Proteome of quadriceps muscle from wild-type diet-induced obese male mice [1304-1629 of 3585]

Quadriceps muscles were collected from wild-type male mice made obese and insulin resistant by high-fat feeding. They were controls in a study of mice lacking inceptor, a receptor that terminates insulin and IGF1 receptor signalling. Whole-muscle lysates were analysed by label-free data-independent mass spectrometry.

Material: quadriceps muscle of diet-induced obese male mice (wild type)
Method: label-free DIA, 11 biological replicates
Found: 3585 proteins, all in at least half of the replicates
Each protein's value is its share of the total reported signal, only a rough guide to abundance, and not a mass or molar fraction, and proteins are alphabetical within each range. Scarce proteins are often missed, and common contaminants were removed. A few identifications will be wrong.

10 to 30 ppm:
gene_name	accession	protein
Abcd3	P55096	ATP-binding cassette sub-family D member 3
Abcf3	Q8K268	ATP-binding cassette sub-family F member 3
Acaa1a	Q921H8	3-ketoacyl-CoA thiolase A, peroxisomal
Acad8	Q9D7B6	Isobutyryl-CoA dehydrogenase, mitochondrial
Acsl3	Q9CZW4	Fatty acid CoA ligase Acsl3
Acss1	Q99NB1	Acetyl-coenzyme A synthetase 2-like, mitochondrial
Actn1	A1BN54	Isoform of Q7TPR4, Alpha-actinin cytoskeletal isoform
Acy1	A0A0R4J050	Isoform of Q99JW2, N-acyl-L-amino-acid amidohydrolase
Adipoq	Q60994	Adiponectin
Adk	P55264	Adenosine kinase
Afg3l2	Q8JZQ2	Mitochondrial inner membrane m-AAA protease component AFG3L2
Aimp1	P31230	Aminoacyl tRNA synthase complex-interacting multifunctional protein 1
Aldh5a1	Q8BWF0	Succinate-semialdehyde dehydrogenase, mitochondrial
Aldh7a1	Q9DBF1	Alpha-aminoadipic semialdehyde dehydrogenase
Alg11	Q3TZM9	GDP-Man:Man(3)GlcNAc(2)-PP-Dol alpha-1,2-mannosyltransferase
Alpl	P09242	Alkaline phosphatase, tissue-nonspecific isozyme
Amy1	P00687	Alpha-amylase 1
Ank3	S4R2K9	Isoform of G5E8K5, Ankyrin-3
Apmap	Q9D7N9	Adipocyte plasma membrane-associated protein
Apoh	Q01339	Beta-2-glycoprotein 1
Aprt	P08030	Adenine phosphoribosyltransferase
Arfgap2	Q99K28	ADP-ribosylation factor GTPase-activating protein 2
Arg1	Q61176	Arginase-1
Arhgap10	Q6Y5D8	Rho GTPase-activating protein 10
Arpc1b	Q9WV32	Actin-related protein 2/3 complex subunit 1B
Arpc3	Q9JM76	Actin-related protein 2/3 complex subunit 3
Arpc5l	Q9D898	Actin-related protein 2/3 complex subunit 5-like protein
Atp6v1f	Q9D1K2	V-type proton ATPase subunit F
Babam1	Q3UI43	BRISC and BRCA1-A complex member 1
Bcas2	Q9D287	Pre-mRNA-splicing factor SPF27
Bccip	Q9CWI3	BRCA2 and CDKN1A-interacting protein
Bckdha	Q3U3J1	Isoform of P50136, 2-oxoisovalerate dehydrogenase subunit alpha
Bles03	Q8VD62	UPF0696 protein C11orf68 homolog
Bnip3	O55003	BCL2/adenovirus E1B 19 kDa protein-interacting protein 3
Bpnt1	A0A1B0GRV0	Isoform of Q9Z0S1, 3'(2'),5'-bisphosphate nucleotidase 1
Btf3l4	Q9CQH7	Transcription factor BTF3 homolog 4
C3	P01027	Complement C3
Ca1	P13634	Carbonic anhydrase 1
Camk1	Q91YS8	Calcium/calmodulin-dependent protein kinase type 1
Cap1	P40124	Adenylyl cyclase-associated protein 1
Carhsp1	Q9CR86	Calcium-regulated heat stable protein 1
Cars2	Q8BYM8	Probable cysteine--tRNA ligase, mitochondrial
Cbr2	P08074	Carbonyl reductase [NADPH] 2
Cct3	P80318	T-complex protein 1 subunit gamma
Cct5	P80316	T-complex protein 1 subunit epsilon
Cct7	P80313	T-complex protein 1 subunit eta
Ccz1	Q8C1Y8	Vacuolar fusion protein CCZ1 homolog
Cd200	O54901	OX-2 membrane glycoprotein
Cdc37	Q61081	Hsp90 co-chaperone Cdc37
CEFIP	D3Z1D3	Cardiac-enriched FHL2-interacting protein
Cert1	Q9EQG9	Ceramide transfer protein
Cilp2	D3Z7H8	Cartilage intermediate layer protein 2
Cisd3	B1AR13	CDGSH iron-sulfur domain-containing protein 3, mitochondrial
Clptm1	Q8VBZ3	Putative lipid scramblase CLPTM1
Clybl	Q8R4N0	Citramalyl-CoA lyase, mitochondrial
Cmas	A0A0R4J0B4	Isoform of Q99KK2, CMP-N-acetylneuraminic acid synthase
Cnn3	Q9DAW9	Calponin-3
Col3a1	P08121	Collagen alpha-1(III) chain
Col5a1	O88207	Collagen alpha-1(V) chain
Copa	Q8CIE6	Coatomer subunit alpha
Copb2	O55029	Coatomer subunit beta'
Cope	O89079	Coatomer subunit epsilon
Copg1	Q9QZE5	Coatomer subunit gamma-1
Coq3	Q8BMS4	Ubiquinone biosynthesis O-methyltransferase, mitochondrial
Coq7	P97478	NADPH-dependent 3-demethoxyubiquinone 3-hydroxylase, mitochondrial
Cpox	P36552	Oxygen-dependent coproporphyrinogen-III oxidase, mitochondrial
Cpped1	Q8BFS6	Serine/threonine-protein phosphatase CPPED1
Creg1	O88668	Protein CREG1
Crmp1	P97427	Dihydropyrimidinase-related protein 1
Csnk1d	Q9DC28	Casein kinase I isoform delta
Cstb	Q62426	Cystatin-B
Cyb5r3	Q9DCN2	NADH-cytochrome b5 reductase 3
Czib	Q8BHG2	CXXC motif containing zinc binding protein
Dcaf6	Q9DC22	DDB1- and CUL4-associated factor 6
Dcakd	Q8BHC4	Dephospho-CoA kinase domain-containing protein
Ddost	O54734	Dolichyl-diphosphooligosaccharide--protein glycosyltransferase 48 kDa subunit
Ddx3x	Q62167	ATP-dependent RNA helicase DDX3X
Ddx3y	Q62095	ATP-dependent RNA helicase DDX3Y
Ddx6	P54823	Probable ATP-dependent RNA helicase DDX6
Denr	Q9CQJ6	Density-regulated protein
Dglucy	Q8BH86	D-glutamate cyclase, mitochondrial
Dnaja2	Q9QYJ0	DnaJ homolog subfamily A member 2
Dnajb5	O89114	DnaJ homolog subfamily B member 5
Dnajc3	Q91YW3	DnaJ homolog subfamily C member 3
Dpt	Q9QZZ6	Dermatopontin
Drg1	P32233	Developmentally-regulated GTP-binding protein 1
Dtna	Q9D2N4	Dystrobrevin alpha
Dync1li1	Q8R1Q8	Cytoplasmic dynein 1 light intermediate chain 1
Ecsit	A0A0R4J174	Isoform of Q9QZH6, Evolutionarily conserved signaling intermediate in Toll pathway, mitochondrial
Ehd4	Q9EQP2	EH domain-containing protein 4
Eif2b1	Q99LC8	Translation initiation factor eIF2B subunit alpha
Elavl1	P70372	ELAV-like protein 1
Endog	O08600	Endonuclease G, mitochondrial
Entpd1	P55772	Ectonucleoside triphosphate diphosphohydrolase 1
Epb41l2	Q80UE4	Isoform of O70318, FERM domain-containing protein
Epdr1	Q99M71	Mammalian ependymin-related protein 1
Erap1	Q9EQH2	Endoplasmic reticulum aminopeptidase 1
Ergic3	Q9CQE7	Endoplasmic reticulum-Golgi intermediate compartment protein 3
Erp29	P57759	Endoplasmic reticulum resident protein 29
F2	P19221	Prothrombin
Fah	P35505	Fumarylacetoacetase
Fam210a	Q8BGY7	Protein FAM210A
Fam98b	Q80VD1	Protein FAM98B
Fasn	P19096	Fatty acid synthase
Fbl	P35550	rRNA 2'-O-methyltransferase fibrillarin
Fbxo40	P62932	F-box only protein 40
Fech	P22315	Ferrochelatase, mitochondrial
Fgg	Q8VCM7	Fibrinogen gamma chain
Flad1	Q8R123	FAD synthase
Fxyd1	Q9Z239	Phospholemman
Gdi1	P50396	Rab GDP dissociation inhibitor alpha
Gdpd1	Q9CRY7	Lysophospholipase D GDPD1
Gfm2	Q8R2Q4	Ribosome-releasing factor 2, mitochondrial
Gga1	Q8R0H9	ADP-ribosylation factor-binding protein GGA1
Gimap4	Q99JY3	GTPase IMAP family member 4
Glrx5	Q80Y14	Glutaredoxin-related protein 5, mitochondrial
Gmps	Q3THK7	GMP synthase [glutamine-hydrolyzing]
Gna13	P27601	Guanine nucleotide-binding protein subunit alpha-13
Gpcpd1	Q8C0L9	Glycerophosphocholine phosphodiesterase GPCPD1
Gps1	G3UXW9	Isoform of Q99LD4, COP9 signalosome complex subunit 1
Gpx7	Q99LJ6	Glutathione peroxidase 7
Grb2	Q60631	Growth factor receptor-bound protein 2
Gspt2	Q149F3	Eukaryotic peptide chain release factor GTP-binding subunit ERF3B
H1-0	P10922	Histone H1.0
H6pd	Q8CFX1	GDH/6PGL endoplasmic bifunctional protein
Hars1	Q61035	Histidine--tRNA ligase, cytoplasmic
Hif1an	Q8BLR9	Hypoxia-inducible factor 1-alpha inhibitor
Hmgcs2	P54869	Hydroxymethylglutaryl-CoA synthase, mitochondrial
Hmgn2	P09602	Non-histone chromosomal protein HMG-17
Hnrnpk	P61979	Heterogeneous nuclear ribonucleoprotein K
Hnrnpu	Q8VEK3	Heterogeneous nuclear ribonucleoprotein U
Hnrnpul2	Q00PI9	Heterogeneous nuclear ribonucleoprotein U-like protein 2
Hook3	Q8BUK6	Protein Hook homolog 3
Hsp90aa1	P07901	Heat shock protein HSP 90-alpha
Hspbp1	Q99P31	Hsp70-binding protein 1
Hyou1	Q9JKR6	Hypoxia up-regulated protein 1
Iars2	Q8BIJ6	Isoleucine--tRNA ligase, mitochondrial
Ighg1	P01868	Ig gamma-1 chain C region secreted form
Inmt	P40936	Indolethylamine N-methyltransferase
Ipo4	Q8VI75	Importin-4
Iqgap1	Q9JKF1	Ras GTPase-activating-like protein IQGAP1
Itga6	Q61739	Integrin alpha-6
Itih2	Q61703	Inter-alpha-trypsin inhibitor heavy chain H2
Itih3	Q61704	Inter-alpha-trypsin inhibitor heavy chain H3
Itih5	Q8BJD1	Inter-alpha-trypsin inhibitor heavy chain H5
Jagn1	Q5XKN4	Protein jagunal homolog 1
Jpt1	P97825	Jupiter microtubule associated homolog 1
Kars1	Q99MN1	Lysine--tRNA ligase
Kcnma1	E3VRY9	Isoform of Q08460, BK channel
Kif1b	Q60575	Kinesin-like protein KIF1B
Kng1	O08677	Kininogen-1
Kng2	Q6S9I0	Isoform of Q6S9I3, Kininogen 2
Kras	P32883	GTPase KRas
Larp1	Q6ZQ58	La-related protein 1
Lclat1	Q3UN02	Lysocardiolipin acyltransferase 1
Lcp1	Q61233	Plastin-2
Ldhd	Q7TNG8	Probable D-lactate dehydrogenase, mitochondrial
Lemd2	Q6DVA0	LEM domain-containing protein 2
Lgalsl	Q8VED9	Galectin-related protein
Lims1	Q99JW4	LIM and senescent cell antigen-like-containing domain protein 1
Lman2	Q9DBH5	Vesicular integral-membrane protein VIP36
Lmo7	E9PYF4	LIM domain only 7
Lmod3	E9QA62	Leiomodin-3
Lpin1	Q91ZP3	Phosphatidate phosphatase LPIN1
Lsm12	Q9D0R8	Protein LSM12
Lsm14a	Q8K2F8	Protein LSM14 homolog A
Mapk12	O08911	Mitogen-activated protein kinase 12
Mapk14	P47811	Mitogen-activated protein kinase 14
Mat2b	Q99LB6	Methionine adenosyltransferase 2 subunit beta
Mcat	Q8R3F5	Malonyl-CoA-acyl carrier protein transacylase, mitochondrial
Me1	P06801	NADP-dependent malic enzyme
Mecp2	Q9Z2D6	Methyl-CpG-binding protein 2
Mlip	Q5FW52	Muscular LMNA-interacting protein
Mrc1	Q61830	Macrophage mannose receptor 1
Mrpl14	Q9D1I6	Large ribosomal subunit protein uL14m
Mrpl15	Q9CPR5	Large ribosomal subunit protein uL15m
Mrpl16	Q99N93	Large ribosomal subunit protein uL16m
Mrpl19	Q9D338	Large ribosomal subunit protein bL19m
Mrpl24	Q9CQ06	Large ribosomal subunit protein uL24m
Mrpl45	Q9D0Q7	Large ribosomal subunit protein mL45
Mrpl47	Q8K2Y7	Large ribosomal subunit protein uL29m
Mrpl58	Q8R035	Large ribosomal subunit protein mL62
Mrpl9	Q99N94	Large ribosomal subunit protein bL9m
Mrps27	Q8BK72	Small ribosomal subunit protein mS27
Mrps7	Q80X85	Small ribosomal subunit protein uS7m
Msra	Q9D6Y7	Mitochondrial peptide methionine sulfoxide reductase
Mstn	O08689	Growth/differentiation factor 8
Mtpn	P62774	Myotrophin
Myh11	A0A2R8VHF9	Isoform of O08638, Myosin-11
Myh14	Q6URW6	Myosin-14
Myl12b	Q3THE2	Myosin regulatory light chain 12B
Myl2	P51667	Myosin regulatory light chain 2, ventricular/cardiac muscle isoform
Myl4	P09541	Myosin light chain 4
Myorg	Q69ZQ1	Myogenesis-regulating glycosidase
Naa10	Q9QY36	N-alpha-acetyltransferase 10
Naa15	G3X8Y3	Isoform of Q80UM3, N-alpha-acetyltransferase 15, NatA auxiliary subunit
Nae1	Q8VBW6	NEDD8-activating enzyme E1 regulatory subunit
Napa	Q9DB05	Alpha-soluble NSF attachment protein
Napg	Q9CWZ7	Gamma-soluble NSF attachment protein
Nars1	Q8BP47	Asparagine--tRNA ligase, cytoplasmic
Ndufaf1	Q9CWX2	Complex I intermediate-associated protein 30, mitochondrial
Nek9	Q8K1R7	Serine/threonine-protein kinase Nek9
Neu2	Q9JMH3	Sialidase-2
Nfu1	Q9QZ23	NFU1 iron-sulfur cluster scaffold homolog, mitochondrial
Nhlrc2	Q8BZW8	NHL repeat-containing protein 2
Nrdc	Q8BHG1	Nardilysin
Nudt16	Q6P3D0	U8 snoRNA-decapping enzyme
Ociad1	Q9CRD0	OCIA domain-containing protein 1
Oplah	Q8K010	5-oxoprolinase
Orm1	Q60590	Alpha-1-acid glycoprotein 1
Osbp	Q3B7Z2	Oxysterol-binding protein 1
Pacsin2	Q9WVE8	Protein kinase C and casein kinase substrate in neurons protein 2
Pccb	Q99MN9	Propionyl-CoA carboxylase beta chain, mitochondrial
Pcyt1a	P49586	Choline-phosphate cytidylyltransferase A
Pdcl3	Q8BVF2	Phosducin-like protein 3
Pdk1	Q8BFP9	[Pyruvate dehydrogenase (acetyl-transferring)] kinase isozyme 1, mitochondrial
Pdxk	Q8K183	Pyridoxal kinase
Pfkp	Q9WUA3	ATP-dependent 6-phosphofructokinase, platelet type
Pgm2l1	Q8CAA7	Glucose 1,6-bisphosphate synthase
Pigs	Q6PD26	GPI-anchor transamidase component PIGS
Pla2g7	Q60963	Platelet-activating factor acetylhydrolase
Plg	P20918	Plasminogen
Pmpcb	Q9CXT8	Mitochondrial-processing peptidase subunit beta
Pnp	P23492	Purine nucleoside phosphorylase
Pnpo	Q91XF0	Pyridoxine-5'-phosphate oxidase
Pnpt1	Q8K1R3	Polyribonucleotide nucleotidyltransferase 1, mitochondrial
Ppm1a	P49443	Protein phosphatase 1A
Ppme1	Q8BVQ5	Protein phosphatase methylesterase 1
Preb	Q9WUQ2	Guanine nucleotide-exchange factor SEC12
Prkcsh	O08795	Glucosidase 2 subunit beta
Prorsd1	Q9D820	Prolyl-tRNA synthetase associated domain-containing protein 1
Prpf8	Q99PV0	Pre-mRNA-processing-splicing factor 8
Psma1	Q9R1P4	Proteasome subunit alpha type-1
Psmb1	O09061	Proteasome subunit beta type-1
Psmb7	P70195	Proteasome subunit beta type-7
Psmc2	P46471	26S proteasome regulatory subunit 7
Psmd12	Q9D8W5	26S proteasome non-ATPase regulatory subunit 12
Psme1	P97371	Proteasome activator complex subunit 1
Pter	Q60866	N-acetyltaurine hydrolase
Ptgr3	Q8BGC4	Prostaglandin reductase-3
Purb	O35295	Transcriptional regulator protein Pur-beta
Pxn	Q8VI36	Paxillin
QNG1	G3X8U3	Queuosine 5'-phosphate N-glycosylase/hydrolase
Rab6a	P35279	Ras-related protein Rab-6A
Ranbp1	P34022	Ran-specific GTPase-activating protein
Rbbp7	Q60973	Histone-binding protein RBBP7
Rbfox2	Q8BP71	RNA binding protein fox-1 homolog 2
Rbp4	Q00724	Retinol-binding protein 4
Rcc1	Q8VE37	Regulator of chromosome condensation
Rcn2	Q8BP92	Reticulocalbin-2
Reep5	G3X8R0	Isoform of Q60870, Receptor expression-enhancing protein
Rhot1	Q8BG51	Mitochondrial Rho GTPase 1
Rpia	P47968	Ribose-5-phosphate isomerase
Rpl13	P47963	Large ribosomal subunit protein eL13
Rpl17	Q9CPR4	Large ribosomal subunit protein uL22
Rpl27	P61358	Large ribosomal subunit protein eL27
Rpl36a	P83882	Large ribosomal subunit protein eL42
Rpl37	Q9D823	Large ribosomal subunit protein eL37
Rps10	P63325	Small ribosomal subunit protein eS10
Rps2	P25444	Small ribosomal subunit protein uS5
Saraf	Q8R3Q0	Store-operated calcium entry-associated regulatory factor
Sars1	P26638	Serine--tRNA ligase, cytoplasmic
Scn2a	B1AWN6	Sodium channel protein type 2 subunit alpha
Sec22b	O08547	Vesicle-trafficking protein SEC22b
Sec23a	Q01405	Protein transport protein Sec23A
Selenbp2	Q63836	Selenium-binding protein 2
Serpinb1a	Q9D154	Leukocyte elastase inhibitor A
Sgcd	P82347	Delta-sarcoglycan
Sgcg	P82348	Gamma-sarcoglycan
Slc12a2	E9QM38	Isoform of P55012, Solute carrier family 12 member 2
Slc16a1	P53986	Monocarboxylate transporter 1
Slc25a42	Q8R0Y8	Mitochondrial coenzyme A transporter SLC25A42
Slc37a4	A0A1L1SUI3	MFS domain-containing protein
Slc44a2	Q8BY89	Choline transporter-like protein 2
Smoc2	Q8CD91	SPARC-related modular calcium-binding protein 2
Smox	Q99K82	Spermine oxidase
Smyd5	Q3TYX3	Protein-lysine N-trimethyltransferase SMYD5
Snrpg	P62309	Small nuclear ribonucleoprotein G
Snx2	Q9CWK8	Sorting nexin-2
Snx27	Q3UHD6	Sorting nexin-27
Sod3	O09164	Extracellular superoxide dismutase [Cu-Zn]
Sorbs1	A0A668KL65	Isoform of Q62417, Sorbin and SH3 domain-containing protein 1
Sorbs3	Q9R1Z8	Vinexin
Spg7	Q3ULF4	Mitochondrial inner membrane m-AAA protease component paraplegin
Sri	Q6P069	Sorcin
Srp54	P14576	Signal recognition particle subunit SRP54
Srpra	Q9DBG7	Signal recognition particle receptor subunit alpha
Stat5a	P42230	Signal transducer and activator of transcription 5A
Stat5b	P42232	Signal transducer and activator of transcription 5B
Sugt1	Q9CX34	Protein SGT1 homolog
Sun2	Q8BJS4	SUN domain-containing protein 2
Syncrip	Q7TMK9	Heterogeneous nuclear ribonucleoprotein Q
Synj2bp	Q9D6K5	Synaptojanin-2-binding protein
Tagln2	Q9WVA4	Transgelin-2
Tbl2	Q9R099	Transducin beta-like protein 2
Tcp1	P11983	T-complex protein 1 subunit alpha
Tfrc	Q62351	Transferrin receptor protein 1
Thtpa	Q8JZL3	Thiamine-triphosphatase
Timm10	P62073	Mitochondrial import inner membrane translocase subunit Tim10
Timm44	O35857	Mitochondrial import inner membrane translocase subunit TIM44
Tln2	A0A1L1SQ51	Isoform of Q71LX4, Talin-2
Tmed10	Q9D1D4	Transmembrane emp24 domain-containing protein 10
Tmed9	Q99KF1	Transmembrane emp24 domain-containing protein 9
Tmem143	Q8VD26	Transmembrane protein 143
Tmem160	Q9D938	Transmembrane protein 160
Tmem33	Q9CR67	Transmembrane protein 33
Tmem9b	Q9JJR8	Transmembrane protein 9B
Tomm34	Q9CYG7	Mitochondrial import receptor subunit TOM34
Tpp1	O89023	Tripeptidyl-peptidase 1
Tpp2	Q64514	Tripeptidyl-peptidase 2
Trappc9	Q3U0M1	Trafficking protein particle complex subunit 9
Trim16	Q99PP9	Tripartite motif-containing protein 16
Tsfm	Q9CZR8	Elongation factor Ts, mitochondrial
Tspo	P50637	Translocator protein
Ttc19	Q8CC21	Tetratricopeptide repeat protein 19, mitochondrial
Txndc12	Q9CQU0	Thioredoxin domain-containing protein 12
Ube2g2	P60605	Ubiquitin-conjugating enzyme E2 G2
Ube2m	P61082	NEDD8-conjugating enzyme Ubc12
Ubr1	O70481	E3 ubiquitin-protein ligase UBR1
Ugt1a5	B2RT14	UDP-glucuronosyltransferase
Usp47	Q8BY87	Ubiquitin carboxyl-terminal hydrolase 47
Vars1	Q9Z1Q9	Valine--tRNA ligase
Vps4b	P46467	Vacuolar protein sorting-associated protein 4B
Xylb	Q3TNA1	Xylulose kinase
Zc3h15	Q3TIV5	Zinc finger CCCH domain-containing protein 15
Zyg11b	Q3UFS0	Protein zyg-11 homolog B